== Mus musculus Ptov1, Prostate tumor-overexpressed gene 1 protein homolog ==

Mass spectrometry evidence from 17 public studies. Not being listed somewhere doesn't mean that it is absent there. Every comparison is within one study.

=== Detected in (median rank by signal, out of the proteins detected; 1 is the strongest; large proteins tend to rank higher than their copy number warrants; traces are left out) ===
- nucleus pulposus | #2700 of 4300 (1 study)
- muscle stem cells | #4200 of 6900 (1 study)
- spinal cord stem cell cultures | #4500 of 7700 (1 study)
- MIN6 cells | #5000 of 8300 (1 study)
- somites | #4800 of 7500 (1 study)
- embryo head | #4800 of 7400 (1 study)
- posterior presomitic mesoderm | #4900 of 7400 (1 study)
- IMG microglial cells | #5200 of 8100 (1 study)
- anterior presomitic mesoderm | #5200 of 7500 (1 study)
- primary neurons | #5900 of 9200 (1 study)
- embryonic fibroblasts | #6100 of 8800 (1 study)

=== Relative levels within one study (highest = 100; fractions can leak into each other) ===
- late 1-cell embryo 100, MII oocytes 34, blastocyst 27, late 2-cell embryo 12
- fractions of neural stem cells: cytosol 100, whole 55, nucleus 29

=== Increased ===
- 48 h vs 0 h — mouse embryonic stem cell-derived gastruloids — 1.7x (n=3)
- 72 h vs 0 h — mouse embryonic stem cell-derived gastruloids — 1.6x (n=3)
- 96 h vs 0 h — mouse embryonic stem cell-derived gastruloids — 1.6x (n=3)
- 120 h vs 0 h — mouse embryonic stem cell-derived gastruloids — 1.8x (n=3)
- late 1-cell embryo vs MII oocyte — mouse oocytes and preimplantation embryos — 3x (n=3)
- tirapazamine-resistant subline (kept in 5 µM tirapazamine) vs parental line — mouse MH22a hepatoma cells — 1.7x (n=3)

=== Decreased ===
- 200 nM halofuginone (5 h) vs untreated, in eIF2α S/S cells — mouse embryonic fibroblasts with wild-type eIF2α (S/S) — 2.2x (n=2)
- 200 nM halofuginone (5 h) vs untreated, in eIF2α A/A cells — mouse embryonic fibroblasts with non-phosphorylatable eIF2α (S51A, A/A) — 1.9x (n=2)
- LPS (24 h) vs untreated, in wild type cells — immortalized adult-derived mouse microglial (IMG) cells — 1.6x (n=3)
- LPS (24 h) vs untreated, in Kdm5b knockout cells — immortalized adult-derived mouse microglial (IMG) cells — 1.6x (n=3)
- late 2-cell embryo vs late 1-cell embryo — mouse oocytes and preimplantation embryos — 8.7x (n=3)

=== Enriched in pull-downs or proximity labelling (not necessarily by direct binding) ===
- ATG7(2) pull-down vs empty vector pull-down — anti-FLAG pull-downs from Atg7 knockout mouse embryonic fibroblasts — quantified only in ATG7(2) bait (n=3)

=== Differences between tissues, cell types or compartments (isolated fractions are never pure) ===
- nucleus vs whole cell input — mouse neural stem cells — 1.7x lower (n=4)
- nucleus vs cytosol — mouse neural stem cells — 3.3x lower (n=4)

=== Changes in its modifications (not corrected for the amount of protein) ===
- S36 phosphorylation (Q91VU8): day 3 vs day 1 after plating, Erk1 R84H — mouse NIH3T3 cell clones stably expressing human Erk1 — 1.9x higher (n=3)
- S73 phosphorylation (Q91VU8): 4OHT induction of cRAF-ErT2 (2 h) vs non-induced, both with DMSO — Erk1-knockout, Erk2-null mouse embryonic stem cells expressing analogue-sensitive Erk2 Q103A and inducible cRAF-ErT2 — 1.7x higher (n=3)